## Metabolites in cecal contents of gnotobiotic Swiss Webster mice with a defined three-species bacterial community

Germ-free Swiss Webster mice were colonized with Bacteroides thetaiotaomicron, Clostridium sporogenes and Escherichia coli and given no pathogen, receiving only a PBS gavage. Cecal contents were extracted and analysed by gas chromatography time-of-flight mass spectrometry after silylation, which detects small polar metabolites such as amino acids, organic acids, sugars and fatty acids. This defines the baseline lumen chemistry of this simple community.

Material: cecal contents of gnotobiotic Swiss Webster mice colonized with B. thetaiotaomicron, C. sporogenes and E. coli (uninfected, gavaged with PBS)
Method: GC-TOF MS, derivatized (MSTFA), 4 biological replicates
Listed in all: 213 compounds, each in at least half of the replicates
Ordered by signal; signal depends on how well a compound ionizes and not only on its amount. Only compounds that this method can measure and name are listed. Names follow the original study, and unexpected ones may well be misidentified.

5-Aminovaleric acid
Succinic acid
Pinitol
Urea
Stearic acid
Pyroglutamic acid
Glutamic acid
myo-Inositol
Arabitol
Lyxitol
MG 18:1
Aspartic acid
Citrulline
Glycerol
Lysine
3-(4-Hydroxyphenyl)propionic acid
Palmitic acid
Leucine
Cholesterol
Orotic acid
Serine
Hydrocinnamic acid
Linoleic acid
beta-Sitosterol
Valine
Xylose
Gentiobiose
Isoleucine
Oleic acid
Tyrosine
Alanine
Glyceric acid
Asparagine
Levoglucosan
3-Aminoglutaric acid
Phenylalanine
Methylmalonic acid
Fumaric acid
Citric acid
Isopentadecanoic acid
Methionine sulfoxide
Arachidic acid
Malic acid
Pentadecanoic acid
Xylitol
Maltose
Creatinine
Methionine
Ribonic acid
Linolenic acid
2-Hydroxyglutaric acid
N-Carbamoylaspartic acid
Putrescine
Glycerol 3-galactoside
Glycine
Ornithine
Glucose
Proline
Phosphate
Nicotinic acid
Indole-3-propionic acid
Uridine
Arabinose
Ribose
1,5-Anhydroglucitol
Lactic acid
Tryptophan
Diglycerol
Behenic acid
Uracil
Arachidonic acid
Glutamine
UDP-glucuronic acid
Inosine
Heptadecanoic acid
Pentonic acid
Thymine
Lauric acid
Glycolic acid
2,5-Dihydroxypyrazine
Isothreonic acid
Glucose 1-phosphate
Mannose
N-Acetylaspartic acid
Pentitol
4-Hydroxyphenylacetic acid
Methyl galactoside
Histidine
Gamma-tocopherol
trans-4-Hydroxyproline
Threonic acid
Parabanic acid
Myristic acid
Daidzein
Sorbitol
2-Hydroxyvaleric acid
Sucrose
Galacturonic acid
3-Hydroxybutyric acid
Pyrophosphate
Trehalose
Tagatose
Nonadecanoic acid
Chimyl alcohol
1,2-Anhydro-myo-inositol
Threonine
Ala-Ala
Shikimic acid
alpha-Tocopherol
Hypoxanthine
Phenol
2-Aminobutyric acid
Montanic acid
1,3-Propanediol
3,6-Anhydrogalactose
Cellobiose
3,6-Anhydroglucose
Lyxose
Sphingosine
Phenylacetic acid
Homocystine
Inositol 4-phosphate
2-Hydroxyhexanoic acid
Mannitol
Isoheptadecanoic acid
Threitol or Erythritol
2-Deoxyerythritol
Fructose
4-Hydroxybenzoic acid
Caffeic acid
Cysteine
Lignoceric acid
Guanine
Ferulic acid
Tocopherol acetate
Glycerol 2-phosphate
Phytol
Indole-3-lactic acid
2-Deoxytetronic acid
1-Methylinosine
Thymidine
Palmitoleic acid
Adenine
Guanosine
Mannonic acid
Gly-Pro
N-Acetylmannosamine
Adenosine
Vanillic acid
Pyruvic acid
3-Phenyllactic acid
Adipic acid
Sinapic acid
4-Hydroxybutyric acid
Xanthine
MG 18:0
Glycerol 3-phosphate
Malonic acid
Capric acid
Ethanolamine phosphate
2-Aminoadipic acid
Urocanic acid
5-Methoxytryptamine
Dehydroabietic acid
Dihydrocholesterol
Maltitol
Pseudouridine
Hexacosanoic acid
Isocitric acid
Enolpyruvic acid
beta-Alanine
Phenylethylamine
Dihydrouracil
Deoxyguanosine
Cystine
N-Acetylhexosamine
Quinic acid
Quinolinic acid
Gondoic acid
Aminomalonic acid
Ketohexose
Phosphoethanolamine
Stigmasterol
Allantoic acid
Glutaric acid
Lactitol
Digalacturonic acid
Hexuronic acid
Oxalic acid
Citramalic acid
Indole-3-acetic acid
Indoxyl sulfate
Glucaric acid
Aconitic acid
MG 14:0
Gluconic acid lactone
4-Hydroxyphenyllactic acid
Uric acid
Pimelic acid
Pantothenic acid
Mucic acid
Maltotriose
Galactonic acid
3-Hydroxy-3-methylglutaric acid
Maltotriitol
Melibiose
Gluconic acid
3-Aminoisobutyric acid
p-Tolyl glucuronide
2,6-Diaminopimelic acid
UDP-N-acetylglucosamine
1-Methyladenosine
2,3-Dihydroxybutanoic acid

5-Aminovaleric acid leads the list. It is a product of reductive proline (Stickland) metabolism, for which Clostridium sporogenes is well known. Plant-derived dietary compounds such as pinitol and beta-sitosterol appear alongside host and bacterial metabolites.